== pgam1a Phosphoglycerate mutase in Danio rerio ==

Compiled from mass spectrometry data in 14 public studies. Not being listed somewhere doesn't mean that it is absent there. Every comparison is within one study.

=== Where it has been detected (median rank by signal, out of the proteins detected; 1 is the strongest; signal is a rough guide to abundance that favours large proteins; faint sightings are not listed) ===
  PAC2 cells; #200 of 6400 (1 study)
  sperm; #270 of 4700 (1 study)
  ventricle; #280 of 5000 (1 study)
  eye; #240 of 2700 (1 study)
  liver; #280 of 3000 (2 studies, 260 to 300)
  atrium; #400 of 5300 (1 study)
  embryo; #270 of 2200 (2 studies, 160 to 380)
  heart; #200 of 1200 (1 study)
  heart ventricle; #140 of 440 (1 study)
  testis; #490 of 1100 (1 study)
  larval trunk; #1200 of 5700 (1 study)
  endothelial cells; #740 of 2000 (1 study)
  tectum and habenula; #450 of 720 (1 study)

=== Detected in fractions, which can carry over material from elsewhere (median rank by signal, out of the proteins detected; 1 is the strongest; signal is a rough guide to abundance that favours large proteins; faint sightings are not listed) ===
  lens, nucleus; #200 of 1500 (1 study)
  lens, cortex; #220 of 1600 (1 study)

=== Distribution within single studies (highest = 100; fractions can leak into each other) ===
  fractions of heart ventricle: whole 100, half-decellularized extracellular matrix 33, decellularized extracellular matrix 27

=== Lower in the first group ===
  zebrafish PAC2 embryonic cell line cultured cells; day 28 (late stationary phase) vs day 4 (early exponential phase): 1.7-fold (n=3)